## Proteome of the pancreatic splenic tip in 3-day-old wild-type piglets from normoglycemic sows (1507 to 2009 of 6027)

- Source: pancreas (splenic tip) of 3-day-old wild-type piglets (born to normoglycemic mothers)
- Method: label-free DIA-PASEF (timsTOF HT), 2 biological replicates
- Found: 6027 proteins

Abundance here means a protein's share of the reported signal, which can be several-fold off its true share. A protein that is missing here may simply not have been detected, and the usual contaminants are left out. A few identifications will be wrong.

| symbol | protein | share (ppm) |
| --- | --- | --- |
| LANCL1 | Glutathione S-transferase LANCL1 | 93 |
| NEK7 | NEK6-subfamily protein kinase | 93 |
| LOC100624149 | protein-synthesizing GTPase | 93 |
| DENR | Density-regulated protein | 92 |
| TMEM43 | Transmembrane protein 43 | 92 |
| LSM8 | U6 snRNA-associated Sm-like protein LSm8 | 92 |
| CPD | Carboxypeptidase D | 92 |
| CYFIP1 | Cytoplasmic FMR1 interacting protein 1 | 92 |
| TOP1 | DNA topoisomerase I | 91 |
| ATP13A1 | Endoplasmic reticulum transmembrane helix translocase | 91 |
| DYNC1I2 | Cytoplasmic dynein 1 intermediate chain 2 | 91 |
| DNAJB1 | DnaJ heat shock protein family (Hsp40) member B1 | 91 |
| UBE2V2 | Ubiquitin-conjugating enzyme E2 variant 2 | 91 |
| MYO5C | Myosin VC | 91 |
| LOC100516628 | UDP-glucuronosyltransferase | 91 |
| DIP2B | Disco interacting B | 91 |
| PGP | Glycerol-3-phosphate phosphatase | 91 |
| UGT1A6 | glucuronosyltransferase | 91 |
| DERA | deoxyribose-phosphate aldolase | 91 |
| PSME3 | Proteasome activator complex subunit 3 | 91 |
| SNRPD1 | Small nuclear ribonucleoprotein Sm D1 | 91 |
| ATP5IF1 | ATPase inhibitor, mitochondrial | 90 |
| RNPEP | Aminopeptidase B isoform a | 90 |
| LIMS1 | LIM and senescent cell antigen-like-containing domain protein | 90 |
| GSTM3 | Glutathione S-transferase | 90 |
| STK24 | non-specific serine/threonine protein kinase | 90 |
| BOD1L1 | Biorientation of chromosomes in cell division 1 like 1 | 90 |
| AQP12 | Aquaporin | 90 |
| THOP1 | Thimet oligopeptidase | 90 |
| CNPY3 | Protein canopy homolog 3 | 90 |
| UCHL1 | Ubiquitin carboxyl-terminal hydrolase isozyme L1 | 90 |
| CPNE3 | Copine 3 | 90 |
| VPS13C | Vacuolar protein sorting 13 homolog C | 90 |
| KGD4 | Mitochondrial ribosomal protein S36 | 89 |
| BTF3L4 | Transcription factor BTF3 | 89 |
| LRPAP1 | Alpha-2-macroglobulin receptor-associated protein | 89 |
| IDH3B | Isocitrate dehydrogenase | 89 |
| SRRM1 | Serine and arginine repetitive matrix 1 | 89 |
| PRELP | Prolargin | 89 |
| NPLOC4 | NPL4 homolog, ubiquitin recognition factor | 89 |
| RAB8A | Ras-related protein Rab-8A | 89 |
| IDE | Insulin degrading enzyme | 89 |
| PCNP | PEST proteolytic signal-containing nuclear protein | 89 |
| GOLGA5 | Golgin subfamily A member 5 | 89 |
| PNN | Pinin | 89 |
| CSNK2A1 | Casein kinase II subunit alpha | 89 |
| DLAT | Acetyltransferase component of pyruvate dehydrogenase complex | 89 |
| SEPTIN10 | Septin | 88 |
| TM9SF2 | Transmembrane 9 superfamily member | 88 |
| TRIM3 | Tripartite motif containing 3 | 88 |
| FMOD | Fibromodulin | 88 |
| NDRG3 | Protein NDRG3 | 88 |
| LOC100515741 | UDP-glucuronosyltransferase | 88 |
| SEPTIN8 | Septin | 88 |
| NDUFA7 | NADH dehydrogenase [ubiquinone] 1 alpha subcomplex subunit 7 | 87 |
| CSNK2B | Casein kinase II subunit beta | 87 |
| DPP3 | Dipeptidyl peptidase 3 | 87 |
| MINPP1 | Multiple inositol-polyphosphate phosphatase 1 | 87 |
| NHLRC2 | NHL repeat containing 2 | 87 |
| CLPTM1 | CLPTM1 regulator of GABA type A receptor forward trafficking | 87 |
| ABHD11 | sn-1-specific diacylglycerol lipase ABHD11 | 87 |
| AP3M1 | AP-3 complex subunit mu-1 | 87 |
| VPS51 | Vacuolar protein sorting-associated protein 51 homolog | 87 |
| ALG3 | Dol-P-Man:Man(5)GlcNAc(2)-PP-Dol alpha-1,3-mannosyltransferase | 87 |
| FLOT1 | Flotillin-1 | 87 |
| DERL1 | Derlin | 86 |
| AVL9 | AVL9 cell migration associated | 86 |
| ATAD3A | ATPase family AAA domain containing 3A | 86 |
| PIGK | GPI-anchor transamidase | 86 |
| MT-ND5 | NADH-ubiquinone oxidoreductase chain 5 | 86 |
| PC | Pyruvate carboxylase | 86 |
| SNTB1 | Syntrophin beta 1 | 86 |
| PHF5A | PHD finger protein 5A | 86 |
| M6PR | Cation-dependent mannose-6-phosphate receptor isoform 1 | 86 |
| PRKACA | cAMP-dependent protein kinase catalytic subunit alpha | 86 |
| SPCS1 | Signal peptidase complex subunit 1 | 86 |
| LSM6 | LSM6 homolog, U6 small nuclear RNA and mRNA degradation associated | 86 |
| SERPIND1 | Heparin cofactor 2 | 86 |
| DYNC1LI1 | Dynein light intermediate chain | 86 |
| NDUFV1 | NADH dehydrogenase [ubiquinone] flavoprotein 1, mitochondrial | 86 |
| B4GALT1 | Beta-1,4-galactosyltransferase | 86 |
| PRPF8 | Pre-mRNA processing factor 8 | 86 |
| ALDH1A1 | aldehyde dehydrogenase (NAD(+)) | 86 |
| RRM1 | Ribonucleoside-diphosphate reductase | 86 |
| SERPINF1 | Serpin family F member 1 | 86 |
| RAB21 | Ras-related protein Rab-21 | 86 |
| CRYM | Ketimine reductase mu-crystallin | 85 |
| HMGCL | hydroxymethylglutaryl-CoA lyase | 85 |
| SHMT1 | Serine hydroxymethyltransferase | 85 |
| NUP98 | Nuclear pore complex protein Nup98-Nup96 | 85 |
| A0A287A0X6 | Laminin G domain-containing protein | 85 |
| ABI1 | Abl interactor 1 | 85 |
| ITIH2 | Inter-alpha-trypsin inhibitor heavy chain H2 | 85 |
| TMOD3 | Tropomodulin 3 | 85 |
| EIF4B | Eukaryotic translation initiation factor 4B | 85 |
| ATP5MK | ATP synthase membrane subunit K, mitochondrial | 85 |
| PMPCA | Mitochondrial-processing peptidase subunit alpha | 85 |
| PTGR1 | Prostaglandin reductase 1 | 85 |
| PLIN3 | Perilipin | 85 |
| POLR2E | DNA-directed RNA polymerase II subunit E | 85 |
| PSMD9 | 26S proteasome non-ATPase regulatory subunit 9 | 84 |
| LMO7 | LIM domain 7 | 84 |
| GAA | Lysosomal alpha-glucosidase | 84 |
| A0A287A4Y3 | Ig-like domain-containing protein | 84 |
| SMARCC2 | SWI/SNF related, matrix associated, actin dependent regulator of chromatin subfamily c member 2 | 84 |
| FUBP3 | Far upstream element binding protein 3 | 84 |
| BCAM | Basal cell adhesion molecule | 84 |
| TBCD | Tubulin-specific chaperone D | 84 |
| COL4A2 | Collagen type IV alpha 2 chain | 84 |
| MECR | Enoyl-[acyl-carrier-protein] reductase, mitochondrial | 84 |
| UAP1L1 | UDP-N-acetylglucosamine pyrophosphorylase 1 like 1 | 84 |
| SLC30A7 | Zinc transporter | 84 |
| ARL2 | ADP-ribosylation factor-like protein 2 | 84 |
| RPRD1B | Regulation of nuclear pre-mRNA domain-containing protein | 84 |
| EEF1E1 | Eukaryotic translation elongation factor 1 epsilon 1 | 84 |
| EIF5B | Eukaryotic translation initiation factor 5B | 84 |
| SAFB | Scaffold attachment factor B | 84 |
| TFRC | Transferrin receptor protein 1 | 84 |
| COPS2 | COP9 signalosome complex subunit 2 | 84 |
| GLA | Alpha-galactosidase | 83 |
| TNS3 | Tensin 3 | 83 |
| PURA | Purine rich element binding protein A | 83 |
| AUH | AU RNA binding methylglutaconyl-CoA hydratase | 83 |
| COL18A1 | Collagen type XVIII alpha 1 chain | 83 |
| STAU1 | Double-stranded RNA-binding protein Staufen homolog 1 isoform b | 83 |
| RCN3 | Reticulocalbin 3 | 82 |
| PRPS2 | Ribose-phosphate pyrophosphokinase 2 | 82 |
| NDUFB4 | NADH dehydrogenase [ubiquinone] 1 beta subcomplex subunit 4 | 82 |
| RBM15 | RNA binding motif protein 15 | 82 |
| GCDH | Glutaryl-CoA dehydrogenase, mitochondrial | 82 |
| PFDN1 | Prefoldin subunit 1 | 82 |
| OXCT1 | Succinyl-CoA:3-ketoacid coenzyme A transferase 1, mitochondrial | 82 |
| IK | IK cytokine | 82 |
| ESYT1 | Extended synaptotagmin 1 | 82 |
| TMT1A | Thiol methyltransferase 1A | 82 |
| AFG3L2 | AFG3 like matrix AAA peptidase subunit 2 | 82 |
| DDAH1 | Dimethylarginine dimethylaminohydrolase 1 | 82 |
| GRPEL1 | GrpE protein homolog | 81 |
| GGA1 | ADP-ribosylation factor-binding protein GGA1 isoform 1 | 81 |
| SEC24A | Protein transport protein Sec24A isoform 1 | 81 |
| UXS1 | UDP-glucuronic acid decarboxylase 1 | 81 |
| FDX1 | Adrenodoxin, mitochondrial | 81 |
| RANBP2 | RAN binding protein 2 | 81 |
| DTD2 | D-aminoacyl-tRNA deacylase | 81 |
| COQ8A | Atypical kinase COQ8A, mitochondrial | 81 |
| PPAT | Amidophosphoribosyltransferase | 81 |
| HSD17B4 | Hydroxysteroid 17-beta dehydrogenase 4 | 81 |
| ARPC5L | Actin-related protein 2/3 complex subunit 5 | 81 |
| UCK2 | Uridine-cytidine kinase | 81 |
| PWP1 | PWP1 homolog, endonuclein | 81 |
| MYH11 | Myosin-11 | 81 |
| APPL1 | Adaptor protein phosphotyrosine interaction PH domain and leucine zipper containing 1 | 81 |
| TERB1 | NEDD8-activating enzyme E1 regulatory subunit | 80 |
| AIMP2 | Aminoacyl tRNA synthase complex-interacting multifunctional protein 2 | 80 |
| DDRGK1 | DDRGK domain-containing protein 1 | 80 |
| REXO2 | Oligoribonuclease, mitochondrial | 80 |
| VWA8 | von Willebrand factor A domain containing 8 | 80 |
| MAN2C1 | alpha-mannosidase | 80 |
| FKBP9 | peptidylprolyl isomerase | 80 |
| YBX3 | Y-box binding protein 3 | 80 |
| OSBP | Oxysterol-binding protein | 80 |
| PLPBP | Pyridoxal phosphate homeostasis protein | 80 |
| ARMC10 | Armadillo repeat containing 10 | 80 |
| MAPRE1 | Microtubule-associated protein RP/EB family member 1 | 80 |
| ERAP1 | Aminopeptidase | 80 |
| BRD4 | Bromodomain containing 4 | 79 |
| GPHN | Gephyrin | 79 |
| VASP | Vasodilator stimulated phosphoprotein | 79 |
| EGFR | Receptor protein-tyrosine kinase | 79 |
| NCSTN | Nicastrin | 79 |
| RPL34 | Large ribosomal subunit protein eL34 | 79 |
| NEMF | Nuclear export mediator factor | 79 |
| DAG1 | Dystroglycan 1 | 79 |
| PDHX | Dihydrolipoamide acetyltransferase component of pyruvate dehydrogenase complex | 79 |
| ZYX | Zyxin | 78 |
| CD59 | CD59 glycoprotein | 78 |
| PTBP3 | Polypyrimidine tract binding protein 3 | 78 |
| CSDE1 | Cold shock domain containing E1 | 78 |
| POLR2C | DNA-directed RNA polymerase II subunit RPB3 | 78 |
| ADSL | Adenylosuccinate lyase | 78 |
| CAPNS1 | Calpain small subunit 1 | 78 |
| RANGAP1 | Ran GTPase activating protein 1 | 78 |
| COQ3 | Ubiquinone biosynthesis O-methyltransferase, mitochondrial | 78 |
| POLR1C | DNA-directed RNA polymerases I and III subunit RPAC1 | 78 |
| HMOX2 | heme oxygenase (biliverdin-producing) | 78 |
| GLRX3 | Glutaredoxin 3 | 78 |
| VTA1 | Vesicle trafficking 1 | 78 |
| GLS | glutaminase | 78 |
| GOLPH3L | Golgi phosphoprotein 3 like | 77 |
| FBLN1 | Fibulin-1 | 77 |
| PLS1 | Plastin 1 | 77 |
| EDEM3 | alpha-1,2-Mannosidase | 77 |
| IAH1 | 1-alkyl-2-acetylglycerophosphocholine esterase | 77 |
| CPNE1 | Copine 1 | 77 |
| HCFC1 | Host cell factor C1 | 77 |
| C11orf98 | Chromosome 11 open reading frame 98 | 77 |
| EPB41 | Protein 4.1 | 77 |
| FLRT2 | Fibronectin leucine rich transmembrane protein 2 | 77 |
| ALG2 | Alpha-1,3/1,6-mannosyltransferase ALG2 | 77 |
| U2AF1 | Splicing factor U2AF 35 kDa subunit isoform X1 | 77 |
| APOH | Beta-2-glycoprotein 1 | 77 |
| HPX | Hemopexin | 77 |
| HK1 | Hexokinase-1 | 77 |
| USP7 | Ubiquitin carboxyl-terminal hydrolase 7 | 77 |
| DUT | Deoxyuridine 5'-triphosphate nucleotidohydrolase | 77 |
| CDC5L | Cell division cycle 5 like | 76 |
| RHEB | Ras homolog, mTORC1 binding | 76 |
| PPM1G | Protein phosphatase 1G | 76 |
| HSD17B8 | Estradiol 17-beta-dehydrogenase 8 | 76 |
| CLINT1 | Clathrin interactor 1 | 76 |
| GSPT2 | G1 to S phase transition 2 | 76 |
| TTC38 | Tetratricopeptide repeat protein 38 | 76 |
| CPOX | coproporphyrinogen oxidase | 76 |
| SKIC8 | Superkiller complex protein 8 | 76 |
| SAP18 | Histone deacetylase complex subunit SAP18 | 76 |
| SLC7A5 | Large neutral amino acids transporter small subunit 1 | 76 |
| STOML2 | Stomatin like 2 | 76 |
| PGAM5 | Serine/threonine-protein phosphatase PGAM5, mitochondrial | 76 |
| HDHD2 | Haloacid dehalogenase-like hydrolase domain-containing protein 2 | 75 |
| TPP2 | Tripeptidyl-peptidase 2 | 75 |
| YAP1 | Yes1 associated transcriptional regulator | 75 |
| PLG | Plasminogen | 75 |
| PRKAR1A | cAMP-dependent protein kinase type I-alpha regulatory subunit | 75 |
| GEMIN5 | Gem nuclear organelle associated protein 5 | 75 |
| SRP14 | Signal recognition particle 14 kDa protein | 75 |
| ADSS2 | Adenylosuccinate synthetase isozyme 2 | 75 |
| NUDT9 | Nudix hydrolase 9 | 75 |
| MSH4 | Geranylgeranyl transferase type-2 subunit beta | 75 |
| XPNPEP1 | X-prolyl aminopeptidase (Aminopeptidase P) 1, soluble | 75 |
| SPTLC1 | Serine palmitoyltransferase 1 | 75 |
| SUPT4H1 | Transcription elongation factor SPT4 | 75 |
| CD46 | Membrane cofactor protein | 75 |
| RALA | RAS like proto-onco A | 75 |
| ILKAP | ILK associated serine/threonine phosphatase | 75 |
| PUDP | Pseudouridine-5'-phosphatase isoform b | 75 |
| DTD1 | D-aminoacyl-tRNA deacylase | 74 |
| GGH | folate gamma-glutamyl hydrolase | 74 |
| TOE1 | Target of EGR1, exonuclease | 74 |
| BHLHA15 | Basic helix-loop-helix family member a15 | 74 |
| DYNC1LI2 | Dynein light intermediate chain | 74 |
| EMG1 | EMG1 N1-specific pseudouridine methyltransferase | 74 |
| UBE2K | E2 ubiquitin-conjugating enzyme | 74 |
| CLEC3B | C-type lectin domain family 3 member B | 74 |
| SMC1A | Structural maintenance of chromosomes protein | 74 |
| DNPH1 | 2'-deoxynucleoside 5'-phosphate N-hydrolase 1 | 74 |
| EMC1 | ER membrane protein complex subunit 1 | 74 |
| ETFDH | Electron transfer flavoprotein-ubiquinone oxidoreductase | 74 |
| TXLNA | Taxilin alpha | 74 |
| CORO7 | Coronin | 74 |
| DHRS11 | Dehydrogenase/reductase 11 | 74 |
| JCHAIN | Joining chain of multimeric IgA and IgM | 74 |
| MCCC2 | methylcrotonoyl-CoA carboxylase | 74 |
| ARPC1A | Actin-related protein 2/3 complex subunit | 74 |
| TGFBI | Transforming growth factor-beta-induced protein ig-h3 | 74 |
| A0A5G2RBF9 | Glutathione S-transferase | 73 |
| PTRH2 | peptidyl-tRNA hydrolase | 73 |
| SRP9 | Signal recognition particle 9 kDa protein | 73 |
| POLDIP3 | DNA polymerase delta interacting protein 3 | 73 |
| PCCA | Propionyl-CoA carboxylase alpha chain, mitochondrial | 73 |
| NUP54 | Nucleoporin 54 | 73 |
| LSM4 | U6 snRNA-associated Sm-like protein LSm4 | 73 |
| HSPBP1 | HSPA (Hsp70) binding protein 1 | 73 |
| GNPDA1 | Glucosamine-6-phosphate isomerase | 73 |
| CIAO1 | Probable cytosolic iron-sulfur protein assembly protein CIAO1 | 73 |
| CPT2 | Carnitine O-palmitoyltransferase 2, mitochondrial | 73 |
| SBDS | Ribosome maturation protein SBDS | 73 |
| F2 | Prothrombin | 73 |
| GSTZ1 | maleylacetoacetate isomerase | 73 |
| UBFD1 | Ubiquitin family domain containing 1 | 73 |
| TFF2 | Trefoil factor 2 | 72 |
| SSBP1 | Single-stranded DNA-binding protein | 72 |
| CCDC6 | Coiled-coil domain containing 6 | 72 |
| SEC23A | Protein transport protein SEC23 | 72 |
| RAE1 | mRNA export factor | 72 |
| OCIAD1 | OCIA domain-containing protein 1 | 72 |
| ZNF207 | Zinc finger protein 207 | 72 |
| TOLLIP | Toll interacting protein | 72 |
| SNX30 | Sorting nexin-30 | 72 |
| DPT | Dermatopontin | 72 |
| EHD1 | EH domain containing 1 | 72 |
| SMAD3 | Mothers against decapentaplegic homolog 3 | 72 |
| AGT | Angiotensinogen | 72 |
| HNRNPUL1 | Heteroous nuclear ribonucleoprotein U like 1 | 72 |
| HDAC2 | Histone deacetylase 2 | 72 |
| CUTC | Copper homeostasis protein cutC homolog | 72 |
| ZRANB2 | Zinc finger Ran-binding domain-containing protein 2 | 72 |
| APEH | Acylamino-acid-releasing enzyme | 72 |
| GRK2 | G protein-coupled receptor kinase | 72 |
| ANKFY1 | Ankyrin repeat and FYVE domain containing 1 | 72 |
| SCFD2 | Sec1 family domain containing 2 | 72 |
| PCBD2 | 4a-hydroxytetrahydrobiopterin dehydratase | 72 |
| PRCP | Prolylcarboxypeptidase | 71 |
| SF3B1 | Splicing factor 3b subunit 1 | 71 |
| AP3S1 | Adaptor related protein complex 3 subunit sigma 1 | 71 |
| HDAC4 | Histone deacetylase | 71 |
| GOLT1B | Golgi transport 1B | 71 |
| CGN | Cingulin | 71 |
| PCOLCE | Procollagen C-endopeptidase enhancer | 71 |
| HMGA2 | High mobility group AT-hook 2 | 71 |
| LRRC20 | Leucine rich repeat containing 20 | 71 |
| ZW10 | Zw10 kinetochore protein | 71 |
| DIAPH1 | Diaphanous related formin 1 | 71 |
| SAR1B | Small COPII coat GTPase SAR1B | 71 |
| NDUFAF7 | Protein arginine methyltransferase NDUFAF7 | 71 |
| IGF2BP1 | Insulin-like growth factor 2 mRNA-binding protein 1 | 71 |
| ABCF2 | ATP binding cassette subfamily F member 2 | 71 |
| SH3GLB1 | Endophilin-B1 | 71 |
| NUDCD1 | NudC domain-containing protein 1 | 71 |
| NDUFS7 | NADH dehydrogenase [ubiquinone] iron-sulfur protein 7, mitochondrial | 71 |
| ELOB | Elongin B | 71 |
| TENT4B | Terminal nucleotidyltransferase 4B | 71 |
| ESYT2 | Extended synaptotagmin 2 | 71 |
| LACTB | Lactamase beta | 70 |
| FNTA | Protein farnesyltransferase/geranylgeranyltransferase type-1 subunit alpha | 70 |
| DPM3 | Dolichol-phosphate mannosyltransferase subunit 3 | 70 |
| CAMK1D | Calcium/calmodulin dependent protein kinase ID | 70 |
| XPOT | Exportin-T | 70 |
| NCEH1 | Neutral cholesterol ester hydrolase 1 | 70 |
| HSPA12B | Heat shock protein family A (Hsp70) member 12B | 70 |
| ALG10 | Dol-P-Glc:Glc(2)Man(9)GlcNAc(2)-PP-Dol alpha-1,2-glucosyltransferase | 70 |
| LAMTOR2 | Late endosomal/lysosomal adaptor, MAPK and MTOR activator 2 | 70 |
| TRA2A | Transformer 2 alpha homolog | 70 |
| POLR1D | DNA-directed RNA polymerases I and III subunit RPAC2 | 69 |
| LSM3 | U6 snRNA-associated Sm-like protein LSm3 | 69 |
| ELP3 | Elongator complex protein 3 | 69 |
| FNBP1L | Formin-binding protein 1-like | 69 |
| CLNS1A | Methylosome subunit pICln | 69 |
| RAP1A | small monomeric GTPase | 69 |
| IGHM | Immunoglobulin heavy constant mu | 69 |
| COPS3 | COP9 signalosome complex subunit 3 | 69 |
| SCRN2 | Secernin-2 | 69 |
| CLPX | ATP-dependent Clp protease ATP-binding subunit clpX-like, mitochondrial | 69 |
| CAPG | Capping actin protein, gelsolin like | 69 |
| GYG1 | glycogenin glucosyltransferase | 69 |
| ECHDC1 | Ethylmalonyl-CoA decarboxylase | 69 |
| COG4 | Conserved oligomeric Golgi complex subunit 4 | 69 |
| CCAR1 | Cell division cycle and apoptosis regulator 1 | 69 |
| COLGALT1 | procollagen galactosyltransferase | 69 |
| KCTD12 | Potassium channel tetramerization domain containing 12 | 68 |
| LRRC47 | Leucine rich repeat containing 47 | 68 |
| CPSF3 | Cleavage and polyadenylation specific factor 3 | 68 |
| PTTG1IP | PTTG1 interacting protein | 68 |
| CDV3 | CDV3 homolog | 68 |
| HP1BP3 | Heterochromatin protein 1-binding protein 3 | 68 |
| HACD3 | Very-long-chain (3R)-3-hydroxyacyl-CoA dehydratase | 68 |
| RER1 | Protein RER1 | 68 |
| NEDD8 | Ubiquitin-like protein NEDD8 | 68 |
| ITGA2 | Integrin subunit alpha 2 | 68 |
| F1STC3 | Ig-like domain-containing protein | 68 |
| PSIP1 | PC4 and SFRS1-interacting protein | 68 |
| MRC1 | Mannose receptor C-type 1 | 68 |
| PCSK2 | Neuroendocrine convertase 2 | 68 |
| RCN1 | Reticulocalbin-1 | 68 |
| PMPCB | Mitochondrial-processing peptidase subunit beta | 68 |
| ARL8B | ADP-ribosylation factor-like protein 8B | 68 |
| A1CF | APOBEC1 complementation factor | 68 |
| GBF1 | Golgi brefeldin A resistant guanine nucleotide exchange factor 1 | 68 |
| GALT | Galactose-1-phosphate uridylyltransferase | 68 |
| CPSF6 | Cleavage and polyadenylation specificity factor subunit 6 | 68 |
| SLC35B2 | Adenosine 3'-phospho 5'-phosphosulfate transporter 1 | 67 |
| LOC106504547 | Serpin domain-containing protein | 67 |
| SNX12 | Sorting nexin 12 | 67 |
| NID2 | Nidogen 2 | 67 |
| PYCR2 | pyrroline-5-carboxylate reductase | 67 |
| VDAC3 | Voltage-dependent anion-selective channel protein 3 | 67 |
| NHERF1 | Na(+)/H(+) exchange regulatory cofactor NHE-RF | 67 |
| COA3 | Cytochrome c oxidase assembly factor 3 | 67 |
| PRPSAP2 | Phosphoribosyl pyrophosphate synthase-associated protein 2 | 67 |
| FAM114A1 | Family with sequence similarity 114 member A1 | 67 |
| ABCD3 | ATP binding cassette subfamily D member 3 | 67 |
| CTH | Cystathionine gamma-lyase | 67 |
| UNC119B | Protein unc-119 homolog A | 67 |
| WTAP | Pre-mRNA-splicing regulator WTAP | 67 |
| XPO7 | Exportin 7 | 67 |
| A0A8W4FGK7 | Ig-like domain-containing protein | 67 |
| LAMTOR1 | Ragulator complex protein LAMTOR1 | 67 |
| RNASE4 | Ribonuclease 4 | 67 |
| GTPBP1 | GTP-binding protein 1 | 67 |
| RABL3 | Rab-like protein 3 | 67 |
| NDUFA12 | NADH dehydrogenase [ubiquinone] 1 alpha subcomplex subunit 12 | 67 |
| PRPF6 | Pre-mRNA-processing factor 6 | 67 |
| GOLGB1 | Golgin B1 | 66 |
| MESD | LRP chaperone MESD | 66 |
| RALB | Ras-related protein Ral-B | 66 |
| WFS1 | Wolframin ER transmembrane glycoprotein | 66 |
| FOCAD | Focadhesin | 66 |
| CYP3A22 | Cytochrome P450 3A | 66 |
| RNF114 | E3 ubiquitin-protein ligase RNF114 | 66 |
| GOLM2 | Protein GOLM2 | 66 |
| ARHGEF2 | Rho guanine nucleotide exchange factor 2 | 66 |
| NLE1 | Notchless protein homolog 1 | 66 |
| DNAJC9 | DnaJ heat shock protein family (Hsp40) member C9 | 66 |
| USE1 | Vesicle transport protein USE1 | 66 |
| SKIC2 | SKI2 subunit of superkiller complex | 66 |
| ACIN1 | Apoptotic chromatin condensation inducer 1 | 66 |
| PSMG2 | Proteasome assembly chaperone 2 | 66 |
| POLDIP2 | DNA polymerase delta interacting protein 2 | 66 |
| SEPTIN11 | Septin | 66 |
| ALCAM | CD166 antigen | 66 |
| AKT1S1 | AKT1 substrate 1 | 66 |
| EIF3M | Eukaryotic translation initiation factor 3 subunit M | 66 |
| DNAJA3 | DnaJ heat shock protein family (Hsp40) member A3 | 66 |
| UBXN4 | UBX domain-containing protein 4 | 66 |
| FETUB | Fetuin B | 66 |
| LAMA5 | Laminin subunit alpha 5 | 65 |
| SMS | Spermine synthase | 65 |
| MCU | Calcium uniporter protein | 65 |
| NAA15 | N-alpha-acetyltransferase 15, NatA auxiliary subunit | 65 |
| RBM10 | RNA binding motif protein 10 | 65 |
| TIMM50 | Mitochondrial import inner membrane translocase subunit TIM50 | 65 |
| WDR5 | WD repeat domain 5 | 65 |
| SNW1 | SNW domain-containing protein 1 | 65 |
| HAGH | Hydroxyacylglutathione hydrolase, mitochondrial | 65 |
| AFM | Afamin | 65 |
| PTK2 | Focal adhesion kinase 1 | 65 |
| EIF3G | Eukaryotic translation initiation factor 3 subunit G | 65 |
| ENO3 | Beta-enolase | 65 |
| EML4 | EMAP like 4 | 65 |
| NIT1 | Deaminated glutathione amidase isoform X2 | 65 |
| YIF1B | Protein YIF1 | 65 |
| NUBP2 | Cytosolic Fe-S cluster assembly factor NUBP2 | 65 |
| OPA1 | Dynamin-like GTPase OPA1, mitochondrial | 65 |
| CYFIP2 | Cytoplasmic FMR1-interacting protein | 64 |
| STOM | Stomatin | 64 |
| LRBA | LPS responsive beige-like anchor protein | 64 |
| NUDT3 | diphosphoinositol-polyphosphate diphosphatase | 64 |
| SYNE2 | Spectrin repeat containing nuclear envelope protein 2 | 64 |
| LOC110261221 | Cytochrome P450 2J2 | 64 |
| RBM25 | RNA binding motif protein 25 | 64 |
| NIF3L1 | NIF3-like protein 1 | 64 |
| TOP2B | DNA topoisomerase 2 | 64 |
| GOLPH3 | Golgi phosphoprotein 3 | 64 |
| GOLGA2 | Golgin subfamily A conserved domain-containing protein | 64 |
| ENSA | Alpha-endosulfine | 64 |
| GGT1 | Glutathione hydrolase 1 proenzyme | 64 |
| NT5E | 5'-nucleotidase | 64 |
| TNFRSF6 | FAS-associated death domain protein | 64 |
| KDSR | 3-dehydrosphinganine reductase | 64 |
| ARL8A | ADP ribosylation factor like GTPase 8A | 64 |
| A0A075B7I6 | Ig-like domain-containing protein | 64 |
| ECE1 | Endothelin-converting enzyme 1 | 64 |
| RMDN1 | Regulator of microtubule dynamics protein 1 | 64 |
| BGN | Biglycan | 64 |
| POLR2L | DNA-directed RNA polymerases I, II, and III subunit RPABC5 | 63 |
| POFUT1 | GDP-fucose protein O-fucosyltransferase 1 | 63 |
| SMIM20 | Small integral membrane protein 20 | 63 |
| PTGR2 | Prostaglandin reductase 2 | 63 |
| SHPK | Sedoheptulokinase | 63 |
| CHPT1 | Cholinephosphotransferase 1 | 63 |
| RFC4 | Replication factor C subunit 4 | 63 |
| TOMM22 | Mitochondrial import receptor subunit TOM22 homolog | 63 |
| TCERG1 | Transcription elongation regulator 1 | 63 |
| NAGA | Alpha-galactosidase | 63 |
| MFAP1 | Microfibril associated protein 1 | 63 |
| SNRNP40 | Small nuclear ribonucleoprotein U5 subunit 40 | 63 |
| STX7 | Syntaxin-7 | 63 |
| SYPL1 | Synaptophysin like 1 | 63 |
| PPP1R21 | Protein phosphatase 1 regulatory subunit 21 | 63 |
| KPNA2 | Importin subunit alpha | 63 |
| SUPT5H | Transcription elongation factor SPT5 | 63 |
| RSC1A1 | Regulator of solute carriers 1 | 63 |
| PDK1 | Protein-serine/threonine kinase | 63 |
| FLII | FLII actin remodeling protein | 63 |
| DBT | Dihydrolipoamide acetyltransferase component of pyruvate dehydrogenase complex | 63 |
| PRPH | Peripherin | 62 |
| MOB1A | MOB kinase activator 1B | 62 |
| EPB41L2 | Erythrocyte membrane protein band 4.1 like 2 | 62 |
| MYH14 | Myosin heavy chain 14 | 62 |
| SFT2D3 | Vesicle transport protein | 62 |
| SUOX | sulfite oxidase | 62 |
| SLC38A5 | Sodium-coupled neutral amino acid transporter 5 | 62 |
| GATD1 | Glutamine amidotransferase-like class 1 domain-containing protein 1 | 62 |
| PDCL3 | Phosducin-like protein 3 | 62 |
| LDHD | D-lactate dehydrogenase (cytochrome) | 62 |
| CUL3 | Cullin 3 | 62 |
| ARFGAP1 | ADP ribosylation factor GTPase activating protein 1 | 62 |
| SMARCA5 | SWI/SNF related, matrix associated, actin dependent regulator of chromatin, subfamily a, member 5 | 62 |
| MAP7 | Microtubule associated protein 7 | 62 |
| AP2A2 | AP-2 complex subunit alpha | 62 |
| SERHL2 | Serine hydrolase like 2 | 61 |
| CHMP6 | Charged multivesicular body protein 6 | 61 |
| NDUFS5 | NADH dehydrogenase [ubiquinone] iron-sulfur protein 5 | 61 |
| CERS2 | Ceramide synthase 2 | 61 |
| NT5DC1 | 5'-nucleotidase domain containing 1 | 61 |
| SCYL1 | N-terminal kinase-like protein | 61 |
| DNASE1 | Deoxyribonuclease | 61 |
| ACSS1 | Propionate--CoA ligase | 61 |
| PEA15 | Astrocytic phosphoprotein PEA-15 | 61 |
| STAM | Signal transducing adaptor molecule | 61 |
| ARIH1 | RBR-type E3 ubiquitin transferase | 61 |
| SNX9 | Sorting nexin | 61 |
| MRPS10 | Small ribosomal subunit protein uS10m | 61 |
| AAAS | Aladin WD repeat nucleoporin | 61 |
| WDR43 | WD repeat domain 43 | 61 |
| MRPL15 | Large ribosomal subunit protein uL15m | 61 |
| FAM114A2 | Family with sequence similarity 114 member A2 | 61 |
| TJP2 | Tight junction protein 2 | 60 |
| RPL22L1 | 60S ribosomal protein L22-like 1 | 60 |
| UBA2 | SUMO-activating enzyme subunit 2 | 60 |
| TBCC | Tubulin folding cofactor C | 60 |
| POLA1 | DNA polymerase | 60 |
| GIGYF2 | GRB10 interacting GYF protein 2 | 60 |
| MRI1 | Methylthioribose-1-phosphate isomerase | 60 |